frk Fructokinase in Rhizobium favelukesii [W6RC12]

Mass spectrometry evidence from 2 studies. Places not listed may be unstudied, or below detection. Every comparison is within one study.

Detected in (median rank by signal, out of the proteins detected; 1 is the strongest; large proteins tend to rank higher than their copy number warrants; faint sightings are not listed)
cultured cells  rank 630 of 3300 (1 study)

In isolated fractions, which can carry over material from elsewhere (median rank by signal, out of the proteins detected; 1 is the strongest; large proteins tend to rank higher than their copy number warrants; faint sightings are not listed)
cultured cells, cytosol  rank 420 of 1800 (1 study)
cultured cells, membranes  rank 580 of 2800 (1 study)